NPLOC4 NPL4 homolog, ubiquitin recognition factor in Equus caballus [ENSECAP00000010788]

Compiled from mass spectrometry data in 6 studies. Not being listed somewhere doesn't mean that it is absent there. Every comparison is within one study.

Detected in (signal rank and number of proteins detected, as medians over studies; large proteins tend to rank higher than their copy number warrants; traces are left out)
  right ventricle | no. 1300 of 4600 (1 study)
  endometrium | no. 880 of 2000 (1 study)
  superficial digital flexor tendon | no. 1400 of 4600 (1 study)
  left ventricle | no. 1400 of 3600 (2 studies, 1300 to 1500)
  common digital extensor tendon | no. 1500 of 3800 (1 study)
  right atrium | no. 1500 of 3900 (2 studies, 1500 to 1600)
  left atrium | no. 1400 of 3100 (3 studies, 1300 to 1600)
  deep digital flexor tendon | no. 1600 of 3900 (1 study)
  myofibroblasts | no. 1800 of 3200 (1 study)